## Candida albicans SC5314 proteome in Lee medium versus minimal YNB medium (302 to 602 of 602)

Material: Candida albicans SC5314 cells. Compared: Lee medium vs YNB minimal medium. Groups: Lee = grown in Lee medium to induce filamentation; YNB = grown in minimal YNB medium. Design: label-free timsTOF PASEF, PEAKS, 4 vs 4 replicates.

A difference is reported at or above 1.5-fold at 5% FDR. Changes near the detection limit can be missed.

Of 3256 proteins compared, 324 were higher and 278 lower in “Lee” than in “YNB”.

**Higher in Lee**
Gene name,Accession,Protein name,Fold change,Consistent replicates
CPR6,Q5ACI8,Peptidyl-prolyl cis-trans isomerase D,3x,4/4
CDC10,P39827,Cell division control protein 10,3x,4/4
GAD1,A0A1D8PF79,Glutamate decarboxylase,3x,4/4
CCC2,Q5AG51,Cu(2+)-transporting P-type ATPase,2.9x,4/4
orf19.4947,A0A1D8PFM0,DUF4149 domain-containing protein,2.9x,4/4
ATG8,P0C075,Autophagy-related protein 8,2.9x,4/4
orf19.13830,A0A1D8PR47,UDENN domain-containing protein,2.9x,4/4
ARG5:6,A0A1D8PEI6,Bifunctional acetylglutamate kinase/N-acetyl-gamma-glutamyl-phosphate reductase,2.9x,4/4
SEP7,Q59VX8,Septation protein 7,2.9x,4/4
PRB1,Q59Z57,Prb1p,2.9x,4/4
orf19.7321,A0A1D8PTX0,Striatin domain-containing protein,2.9x,4/4
DJP1,A0A1D8PEX2,Djp1p,2.8x,4/4
BUB3,Q59QR8,Bub3p,2.8x,4/4
orf19.6979,A0A1D8PK91,DUF21-domain-containing protein,2.8x,4/4
GSH2,Q5A359,Glutathione synthetase,2.8x,4/4
AAT21,Q59N40,Aspartate aminotransferase,2.8x,4/4
HEM2,A0A1D8PGU4,Delta-aminolevulinic acid dehydratase,2.8x,4/4
SSO2,Q59YF0,Protein transport protein SSO2,2.8x,4/4
YVC1,Q5A2J7,Calcium channel YVC1,2.8x,4/4
ARO10,Q59MU3,Phenylpyruvate decarboxylase,2.7x,4/4
GAP4,Q59WB3,S-adenosylmethionine permease GAP4,2.7x,4/4
orf19.7731,Q59WW7,Glutathione peroxidase,2.7x,4/4
ECM33,A0A1D8PCY4,Ecm33p,2.7x,4/4
UBA4,Q59WH7,Adenylyltransferase and sulfurtransferase UBA4,2.7x,4/4
RCT1,A0A1D8PKD1,Rct1p,2.7x,4/4
CDC3,A0A1D8PD83,Septin,2.7x,4/4
orf19.7670,A0A1D8PUA3,Ca2+:H+ antiporter,2.7x,4/4
GLE2,A0A1D8PQE5,RNA export factor,2.6x,4/4
IFR2,A0A1D8PSE7,Ifr2p,2.6x,4/4
orf19.12754,A0A1D8PM02,Endo/exonuclease/phosphatase domain-containing protein,2.6x,4/4
ALO1,O93852,"D-arabinono-1,4-lactone oxidase",2.6x,4/4
PMA1,A0A1D8PJ01,Plasma membrane ATPase,2.6x,4/4
orf19.13362,Q5ANG2,Endoplasmic reticulum-Golgi intermediate compartment protein,2.6x,4/4
orf19.7917,Q5AEI3,mRNA stability protein,2.6x,4/4
orf19.14158,Q59T48,Enoyl reductase (ER) domain-containing protein,2.6x,4/4
SEC22,A0A1D8PSL3,Protein transport protein SEC22,2.6x,4/4
GDH2,A0A1D8PI00,NAD-specific glutamate dehydrogenase,2.6x,4/4
ALG11,Q59S72,"GDP-Man:Man(3)GlcNAc(2)-PP-Dol alpha-1,2-mannosyltransferase",2.6x,4/4
DAP1,Q5A6R5,Dap1p,2.6x,4/4
orf19.8800,A0A1D8PQC2,Phosphatidylinositol-binding protein,2.6x,4/4
PRC2,A0A1D8PN69,Carboxypeptidase,2.6x,4/4
EXO70,Q5AH25,Exocyst complex protein EXO70,2.6x,4/4
RDI1,Q5AND4,Rho GDP-dissociation inhibitor,2.6x,4/4
orf19.13695,A0A1D8PST6,TMEM14-domain-containing protein,2.5x,4/4
MNN4,A0A1D8PMM6,,2.5x,4/4
orf19.9330,A0A1D8PIN6,Dolichyl-diphosphooligosaccharide--protein glycosyltransferase subunitT2,2.5x,4/4
orf19.10521,A0A1D8PCX0,Tricalbin-3,2.5x,4/4
orf19.6160,A0A1D8PJ10,Eisosome protein 1,2.5x,4/4
UAP1,A0A1D8PNG6,UDP-N-acetylglucosamine diphosphorylase,2.5x,4/4
ENT3,A0A1D8PGL6,Ent3p,2.5x,4/4
SEC23,Q5A455,Protein transport protein SEC23,2.5x,4/4
BNI4,A0A1D8PD43,Bni4p,2.5x,4/4
AHP2,A0A1D8PR39,Ahp2p,2.5x,4/4
KRE5,A0A1D8PJN6,Kre5p,2.5x,4/4
RAC1,A0A1D8PDV5,Rho family GTPase,2.5x,4/4
TPM2,A0A1D8PTR7,Tropomyosin,2.4x,4/4
HSP21,Q5AHH4,Small heat shock protein 21,2.4x,4/4
PMC1,Q5AJ65,Calcium-transporting ATPase,2.4x,4/4
SUR7,Q5A4M8,Protein SUR7,2.4x,4/4
OYE32,A0A1D8PMP0,Oye32p,2.4x,4/4
RPN13,A0A1D8PDB0,Proteasome regulatory particle lid subunit,2.4x,4/4
FTR1,A0A1D8PFV0,High-affinity iron permease,2.4x,4/4
PSA2,Q5AL34,mannose-1-phosphate guanylyltransferase,2.4x,4/4
SEC9,Q59XP0,Protein transport protein SEC9,2.4x,4/4
OST1,A0A1D8PK87,Dolichyl-diphosphooligosaccharide--protein glycosyltransferase subunit 1,2.4x,4/4
CBR1,Q59P03,NADH-cytochrome b5 reductase 1,2.4x,4/4
orf19.6828.1,A0A1D8PKK1,Translocon subunit,2.4x,4/4
orf19.8830,A0A1D8PMD5,Eisosome protein SEG1,2.4x,4/4
SFH5,Q5AP66,Phosphatidylinositol transfer protein SFH5,2.4x,4/4
orf19.12211,A0A1D8PEG9,Low temperature requirement A,2.4x,4/4
SEC11,Q5A869,Signal peptidase complex catalytic subunit SEC11,2.4x,4/4
CAALFM_C406730CA,Q5A0W0,Imp2'p,2.4x,4/4
RHO3,A0A1D8PH96,Rho family GTPase,2.4x,4/4
KAR2,A0A1D8PG96,Endoplasmic reticulum chaperone BiP,2.3x,4/4
WBP1,A0A1D8PF22,Dolichyl-diphosphooligosaccharide--protein glycosyltransferase subunit WBP1,2.3x,4/4
orf19.13958,Q59PS7,Glycosidase,2.3x,4/4
orf19.10571,A0A1D8PD11,Inclusion body protein,2.3x,4/4
ZRC1,A0A1D8PGL8,Zn(2+) transporter,2.3x,4/4
SAP9,Q59SU1,Secreted aspartic protease 9,2.3x,4/4
BMT6,Q5ABU8,Beta-mannosyltransferase 6,2.3x,4/4
STI1,A0A1D8PN90,Hsp90 cochaperone,2.3x,4/4
HGT1,A0A1D8PCL1,High-affinity glucose transporter 1,2.3x,4/4
MCA1,Q5ANA8,Metacaspase-1,2.3x,4/4
orf19.11978,A0A1D8PH70,DNA-binding ATPase,2.3x,4/4
PUP1,A0A1D8PU67,proteasome endopeptidase complex,2.3x,4/4
orf19.71,A0A1D8PD30,PDZ GRASP-type domain-containing protein,2.3x,4/4
RAS1,Q59XU5,Ras-like protein 1,2.3x,4/4
DPM1,A0A1D8PEA2,Dolichol-phosphate mannosyltransferase subunit 1,2.3x,4/4
HSP70,P41797,Heat shock protein HSP70,2.3x,4/4
orf19.10445,A0A1D8PCS2,DUF1751-domain-containing protein,2.3x,4/4
NCP1,A0A1D8PLR7,NADPH--cytochrome P450 reductase,2.3x,4/4
ADP1,A0A1D8PT53,Putative ATP-dependent permease,2.3x,4/4
HSE1,Q5A895,Class E vacuolar protein-sorting machinery protein HSE1,2.3x,4/4
NSP1,A0A1D8PGV7,FG-nucleoporin,2.3x,4/4
ROT2,Q5A4X3,Glucan 1\3-alpha-glucosidase ROT2,2.3x,4/4
UNG1,A0A1D8PKH5,Uracil-DNA glycosylase,2.3x,4/4
GET2,P0CB63,Golgi to ER traffic protein 2,2.3x,4/4
orf19.8264,A0A1D8PSW7,Ring-infected erythrocyte surface antigen,2.2x,4/4
orf19.11414,Q5AK88,RRM domain-containing protein,2.2x,4/4
ARG1,A0A1D8PRR5,argininosuccinate synthase,2.2x,4/4
orf19.12848,Q5A7S3,Cysteine sulfinic acid decarboxylase,2.2x,4/4
orf19.7306,A0A1D8PTW9,Pyridoxine 4-dehydrogenase,2.2x,4/4
SNO1,A0A1D8PCS7,glutaminase,2.2x,4/4
GRE2,A0A1D8PHQ6,Gre2p,2.2x,4/4
RSR1,A0A1D8PS50,Ras family GTPase,2.2x,4/4
MET15,Q59US5,Bifunctional cysteine synthase/O-acetylhomoserine aminocarboxypropyltransferase,2.2x,4/4
SIS1,Q59V92,Type II HSP40 co-chaperone,2.2x,4/4
SBA1,A0A1D8PQ94,Hsp90 cochaperone,2.2x,4/4
LHS1,A0A1D8PGU0,Hsp70 family chaperone,2.2x,4/4
SHE3,Q5ABV6,SWI5-dependent HO expression protein 3,2.2x,4/4
CKA2,Q59ZI9,Casein kinase 2 catalytic subunit,2.1x,4/4
YIM1,Q5AHE9,Yim1p,2.1x,4/4
GLO3,Q5A7M1,ADP-ribosylation factor GTPase-activating protein,2.1x,4/4
MSO1,Q5A3M2,Mso1p,2.1x,4/4
SEC24,Q5AQ76,Protein transport protein SEC24,2.1x,4/4
TRR1,Q5AG89,Thioredoxin reductase,2.1x,4/4
BZZ1,A0A1D8PJ75,Protein BZZ1,2.1x,4/4
ECM42,Q5AH38,"Arginine biosynthesis bifunctional protein ArgJ, mitochondrial",2.1x,4/4
orf19.9118,Q5ALN3,Binder of USO1 and GRH1 protein 1,2.1x,4/4
TUB1,A0A1D8PTV4,Tubulin alpha chain,2.1x,4/4
GLR1,Q59NQ5,Glutathione reductase,2.1x,4/4
PDI1,A0A1D8PR99,protein disulfide-isomerase,2.1x,4/4
SLM2,A0A1D8PPT0,"Phosphatidylinositol 4,5-bisphosphate-binding protein",2.1x,4/4
URA6,Q59KZ3,Uridylate kinase,2.1x,4/4
CAALFM_C210720CA,Q5A5P7,Probable magnesium transporter,2.1x,4/4
CYB5,A0A1D8PQP7,Cyb5p,2.1x,4/4
RAX2,A0A1D8PFE5,Polarized growth protein RAX2,2.1x,4/4
RSC4,A0A1D8PG88,Bromo domain-containing protein,2x,4/4
GDI1,A0A1D8PFX8,Rab GDP dissociation inhibitor,2x,4/4
orf19.9889,A0A1D8PEY6,Tricalbin,2x,4/4
orf19.5194.1,A0A1D8PDA0,Sepiapterin reductase family protein,2x,4/4
orf19.11465,A0A1D8PP39,Aamy domain-containing protein,2x,4/4
VAC8,Q59MN0,Vacuolar protein 8,2x,4/4
ROD1,A0A1D8PGG1,Rod1p,2x,4/4
orf19.11873,A0A1D8PSI3,WD_REPEATS_REGION domain-containing protein,2x,4/4
CAALFM_C604650WA,Q59RF7,Vacuolar membrane protease,2x,4/4
orf19.11280,A0A1D8PM53,Reticulon-like protein,2x,4/4
orf19.10054,Q5A9E7,TPR-like protein,2x,4/4
SLK19,Q5ADT0,,2x,4/4
NUP60,A0A1D8PMK3,FG-nucleoporin,2x,4/4
PEP1,A0A1D8PFH5,Type I sorting receptor,2x,4/4
ABP1,Q5AFA8,Abp1p,2x,4/4
PBS2,A0A1D8PKE2,Mitogen-activated protein kinase kinase,2x,4/4
SHP1,A0A1D8PS15,Protein phosphatase regulator,2x,4/4
PRD1,Q5A2A7,Metalloendopeptidase,2x,4/4
CLA4,Q5APR8,Serine/threonine-protein kinase CLA4,2x,4/4
YCP4,A0A1D8PT03,NAD(P)H quinone oxidoreductase YCP4,2x,4/4
VPS21,Q59X89,Rab family GTPase,1.9x,4/4
CSH3,A0A1D8PLU5,Csh3p,1.9x,4/4
LSP1,Q59KV8,Lipid-binding protein,1.9x,4/4
VTC3,A0A1D8PSJ6,Vacuolar transporter chaperone,1.9x,4/4
KEM1,A0A1D8PFP3,5'-3' exoribonuclease 1,1.9x,4/4
VPS1,A0A1D8PN45,Dynamin-like GTPase,1.9x,4/4
ADE13,A0A1D8PT56,Adenylosuccinate lyase,1.9x,4/4
CMP1,A0A1D8PCA8,Serine/threonine-protein phosphatase,1.9x,4/4
USO6,A0A1D8PK69,Uso6p,1.9x,4/4
GCV2,A0A1D8PE97,Glycine cleavage system P protein,1.8x,4/4
orf19.9595,Q5AD20,AMMECR1 domain-containing protein,1.8x,4/4
SEC4,P0CY31,Ras-related protein SEC4,1.8x,4/4
orf19.14172,A0A1D8PHG1,Oxysterol-binding protein,1.7x,4/4
SPF1,Q59Q34,Ion-transporting P-type ATPase,1.7x,4/4
DCK1,A0A1D8PH11,Dck1p,1.7x,4/4
PMT2,Q5ADM9,Dolichyl-phosphate-mannose--protein mannosyltransferase 2,1.7x,4/4
orf19.6264.3,A0A1D8PDT9,PRA1 family protein,1.7x,4/4
TUB2,A0A1D8PC97,Tubulin beta chain,1.7x,4/4
GGA2,A0A1D8PCX6,Phosphatidylinositol 4-phosphate-binding protein,1.7x,4/4
PST2,Q59Y37,NAD(P)H quinone oxidoreductase PST2,1.7x,4/4
SEC18,A0A1D8PFN6,Vesicular-fusion protein SEC18,1.7x,4/4
TSA1B,P0CU34,Peroxiredoxin TSA1-B,1.7x,4/4
AAT1,A0A1D8PHC9,Aspartate transaminase,1.6x,4/4

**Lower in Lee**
Gene,Accession,Description,Fold change,Consistent replicates
MCM6,A0A1D8PS48,DNA replication licensing factor MCM6,2.4x,4/4
orf19.8027,Q59QC1,Mitochondrial 54S ribosomal protein YmL28,2.4x,4/4
BNA1,Q59K86,"3-hydroxyanthranilate 3,4-dioxygenase",2.4x,4/4
orf19.9799,A0A1D8PHU0,Mitochondrial 54S ribosomal protein MRPL50,2.4x,4/4
MRT4,Q5AC00,Ribosome assembly factor mrt4,2.4x,4/4
orf19.13170,A0A1D8PQ89,Mitochondrial 37S ribosomal protein MRP4,2.3x,4/4
ACO1,P82611,"Aconitate hydratase, mitochondrial",2.3x,4/4
KRE30,Q5A2T2,ATP-binding cassette family ATPase,2.3x,4/4
RHB1,Q5ANA9,Putative GTPase,2.3x,4/4
MRPL10,Q59ZI7,Mitochondrial 54S ribosomal protein YmL10/YmL18,2.3x,4/4
orf19.9569,A0A1D8PG94,Mitochondrial 54S ribosomal protein YmL47,2.3x,4/4
RAT1,Q5AMG5,5'-3' exoribonuclease 2,2.3x,4/4
orf19.13509,Q5AB84,Nuclear localization sequence-binding protein,2.3x,4/4
NOP4,A0A1D8PD99,mRNA-binding ribosome biosynthesis protein,2.3x,4/4
orf19.14010,A0A1D8PKZ5,Translin,2.3x,4/4
ECI1,Q5A318,Dodecenoyl-CoA isomerase,2.3x,4/4
orf19.10125,A0A1D8PS34,DNA-directed RNA polymerase I subunit,2.3x,4/4
RNR1,Q5A0N3,Ribonucleoside-diphosphate reductase,2.3x,4/4
RFG1,Q5A220,Repressor of filamentous growth 1,2.3x,4/4
orf19.11652,Q59SJ6,Mitochondrial 37S ribosomal protein MRPS17,2.3x,4/4
DUR1:2,A0A1D8PDC6,Bifunctional urea carboxylase/allophanate hydrolase,2.3x,4/4
MRPL4,Q59RP7,Large ribosomal subunit protein uL29m,2.3x,4/4
RPL33A,A0A1D8PHH4,Large ribosomal subunit protein eL33,2.3x,4/4
TRM10,Q59Q39,tRNA (guanine(9)-N1)-methyltransferase,2.2x,4/4
MIS12,A0A1D8PRL4,Mis12p,2.2x,4/4
orf19.12875,Q5A7P6,Mitochondrial 54S ribosomal protein RML2,2.2x,4/4
orf19.13625,A0A1D8PDU2,Chromatin-binding protein,2.2x,4/4
RPS17B,A0A1D8PEY9,Small ribosomal subunit protein eS17,2.2x,4/4
orf19.9060,Q5ALU1,"54S ribosomal protein L31, mitochondrial",2.2x,4/4
orf19.12353,A0A1D8PET7,RRM domain-containing protein,2.2x,4/4
orf19.11420,Q5AK82,Mitochondrial 37S ribosomal protein RSM26,2.2x,4/4
RRP42,A0A1D8PLY1,Exosome non-catalytic core subunit,2.2x,4/4
HAM1,Q59N80,Inosine triphosphate pyrophosphatase,2.2x,4/4
MRPS9,O94150,Small ribosomal subunit protein uS9m,2.2x,4/4
orf19.8889,A0A1D8PLW5,Capsid protein,2.2x,4/4
orf19.13051,A0A1D8PQ44,DNA-directed RNA polymerase III subunit RPC6,2.2x,4/4
SWI1,Q59UR3,Swi1p,2.2x,4/4
CAT1,O13289,Peroxisomal catalase,2.2x,4/4
HRT2,A0A1D8PLC6,Sugar phosphate phosphatase,2.2x,4/4
RPL5,Q5AGZ7,Large ribosomal subunit protein uL18,2.2x,4/4
GUK1,A0A1D8PNS0,guanylate kinase,2.1x,4/4
CAM1-1,A0A1D8PNN8,Cam1-1p,2.1x,4/4
orf19.7386,A0A1D8PKI6,"39S ribosomal protein L1, mitochondrial",2.1x,4/4
KRE6,A0A1D8PKB6,Beta-glucan synthesis-associated protein,2.1x,4/4
orf19.11278,Q5A693,Mitochondrial 54S ribosomal protein YmL11,2.1x,4/4
NOG2,A0A1D8PQ82,Nucleolar GTP-binding protein 2,2.1x,4/4
RPL14,A0A1D8PFL9,Large ribosomal subunit protein eL14,2.1x,4/4
MDN1,A0A1D8PL61,Midasin,2.1x,4/4
orf19.13575,Q5AAW5,Exonuclease domain-containing protein,2.1x,4/4
MRPL40,Q5A6S0,Mitochondrial 54S ribosomal protein YmL40,2.1x,4/4
ECM17,A0A1D8PHL8,Sulfite reductase (NADPH) subunit beta,2.1x,4/4
NOP1,Q5A0V9,rRNA 2'-O-methyltransferase fibrillarin,2.1x,4/4
FDH3,A0A1D8PU61,S-(hydroxymethyl)glutathione dehydrogenase,2.1x,4/4
RPS26A,Q5ALV6,Small ribosomal subunit protein eS26,2.1x,4/4
orf19.14143,A0A1D8PDC7,37S ribosomal protein rsm28,2.1x,4/4
PIM1,Q5A6N1,"Lon protease homolog, mitochondrial",2.1x,4/4
orf19.10984,A0A1D8PPW1,Mitochondrial 37S ribosomal protein RSM23,2.1x,4/4
orf19.10807,Q5A937,Mitochondrial 37S ribosomal protein RSM27,2.1x,4/4
ATF1,A0A1D8PJW9,Atf1p,2.1x,4/4
orf19.10540,Q5AI30,"37S ribosomal protein S24, mitochondrial",2.1x,4/4
HMO1,Q59PR9,Transcriptional regulator HMO1,2.1x,4/4
orf19.11680,Q59NG6,Mitochondrial 37S ribosomal protein PET123,2.1x,4/4
BNA32,A0A1D8PGM8,Aminotran_1_2 domain-containing protein,2.1x,4/4
orf19.11513,A0A1D8PP73,DNA primase,2x,4/4
CBF5,O43101,H/ACA ribonucleoprotein complex subunit CBF5,2x,4/4
HMT1,Q5A943,Protein-arginine omega-N methyltransferase,2x,4/4
RPS1,P40910,Small ribosomal subunit protein eS1,2x,4/4
RPS15,A0A1D8PK22,Small ribosomal subunit protein uS19,2x,4/4
orf19.10977,A0A1D8PPU7,Deubiquitination module subunit,2x,4/4
RPS3,A0A1D8PSV5,Small ribosomal subunit protein uS3,2x,4/4
RPS5,Q5AG43,Small ribosomal subunit protein uS7,2x,4/4
RPL17B,Q59TE0,Large ribosomal subunit protein uL22,2x,4/4
RPL20B,A0A1D8PLC9,Large ribosomal subunit protein eL20,2x,4/4
RLI1,Q5AI20,Fe-S cluster-binding ribosome biosynthesis protein,2x,4/4
orf19.7097,A0A1D8PQJ1,RRM domain-containing protein,2x,4/4
RPS14B,A0A1D8PDT3,Small ribosomal subunit protein uS11,2x,4/4
SPE3,Q59Z50,Spermidine synthase,2x,4/4
MRP7,A0A1D8PRG0,"54S ribosomal protein L2, mitochondrial",2x,4/4
PUS4,A0A1D8PN62,tRNA pseudouridine(55) synthase,2x,4/4
RPL16A,Q5AB87,Large ribosomal subunit protein uL13,2x,4/4
RRD2,Q59ST6,Serine/threonine-protein phosphatase 2A activator 2,2x,4/4
RPS25B,A0A1D8PNQ6,Small ribosomal subunit protein eS25,2x,4/4
RPL7A,A0A1D8PDL6,Large ribosomal subunit protein uL30,2x,4/4
orf19.8584,Q5A4X7,ribose-phosphate diphosphokinase,1.9x,4/4
orf19.12628,A0A1D8PRA1,Mitochondrial 54S ribosomal protein YmL49,1.9x,4/4
orf19.10967,Q59S77,"Genetic interactor of prohibitins 3, mitochondrial",1.9x,4/4
RPL10,Q5AIB8,Large ribosomal subunit protein uL16,1.9x,4/4
TRM8,Q5A692,tRNA (guanine-N(7)-)-methyltransferase,1.9x,4/4
RPL9B,Q5AEN2,Large ribosomal subunit protein uL6,1.9x,4/4
ARX1,Q5AI37,Probable metalloprotease ARX1,1.9x,4/4
HIS7,A0A1D8PRE9,Imidazole glycerol phosphate synthase hisHF,1.9x,4/4
RPS23A,A0A1D8PDU3,Small ribosomal subunit protein uS12,1.9x,4/4
PMI1,P34948,Mannose-6-phosphate isomerase,1.9x,4/4
orf19.14022,Q5ADW1,WKF domain-containing protein,1.9x,4/4
SAH1,P83783,Adenosylhomocysteinase,1.9x,4/4
SKI3,Q5APB7,SKI complex subunit tetratricopeptide repeat protein,1.9x,4/4
TSR2,Q5AI56,Tsr2p,1.9x,4/4
orf19.10875,A0A1D8PLT6,Mitochondrial 54S ribosomal protein YmL22,1.9x,4/4
RPL18,A0A1D8PK43,Large ribosomal subunit protein eL18,1.9x,4/4
RPL43A,A0A1D8PP14,Large ribosomal subunit protein eL43,1.9x,4/4
orf19.8128,Q5A6Q6,Mitochondrial 37S ribosomal protein NAM9,1.9x,4/4
MRPL8,Q59RQ4,Mitochondrial 54S ribosomal protein YmL8,1.9x,4/4
FOX2,A0A1D8PJ13,Bifunctional hydroxyacyl-CoA dehydrogenase/enoyl-CoA hydratase,1.8x,4/4
orf19.12694,Q5A3P1,Exosome catalytic subunit,1.8x,4/4
RPS18,A0A1D8PQQ5,Small ribosomal subunit protein uS13,1.8x,4/4
orf19.7263,A0A1D8PFY5,Putative Xaa-Pro dipeptidase,1.8x,4/4
RPL19A,A0A1D8PK40,Large ribosomal subunit protein eL19,1.8x,4/4
RPL12,Q5AJF7,Large ribosomal subunit protein uL11,1.8x,4/4
RPS22A,Q96W54,Small ribosomal subunit protein uS8A,1.8x,4/4
RPS7A,Q5AJ93,Small ribosomal subunit protein eS7,1.8x,4/4
DHH1,Q5AAW3,ATP-dependent RNA helicase DHH1,1.8x,4/4
RPS4A,Q5A5Q8,40S ribosomal protein S4,1.8x,4/4
RPL35,A0A1D8PK30,Large ribosomal subunit protein uL29,1.8x,4/4
RPS21,Q5A900,Small ribosomal subunit protein uS5,1.8x,4/4
RPS10,A0A1D8PI15,Small ribosomal subunit protein eS10,1.8x,4/4
DPS1-1,Q59UF7,aspartate--tRNA ligase,1.7x,4/4
MRP20,A0A1D8PCJ1,Mitochondrial 54S ribosomal protein YmL41,1.7x,4/4
RSM25,Q5AQ57,Small ribosomal subunit protein mS23,1.7x,4/4
ILV2,A0A1D8PJF9,Acetolactate synthase,1.7x,4/4
RPL28,A0A1D8PSC5,Large ribosomal subunit protein uL15,1.7x,4/4
RPL22B,A0A1D8PM41,Large ribosomal subunit protein eL22,1.7x,4/4
GUS1,A0A1D8PQL8,glutamate--tRNA ligase,1.7x,4/4
RPL32,A0A1D8PPN6,Large ribosomal subunit protein eL32,1.7x,4/4
GDH3,A0A1D8PMH8,Glutamate dehydrogenase,1.7x,4/4
SAM2,A0A1D8PF68,S-adenosylmethionine synthase,1.7x,4/4
RPL27A,A0A1D8PFG4,Large ribosomal subunit protein eL27,1.6x,4/4
HOM6,Q5AIA2,Homoserine dehydrogenase,1.6x,4/4
orf19.9809,A0A1D8PHU6,Putative phosphoric monoester hydrolase,1.6x,4/4
RPL21A,A0A1D8PGY0,Large ribosomal subunit protein eL21,1.6x,4/4
orf19.13072,A0A1D8PQ55,RNA-binding protein rnc1,1.6x,4/4
TYS1,Q5AFB3,Tyrosine--tRNA ligase,1.5x,4/4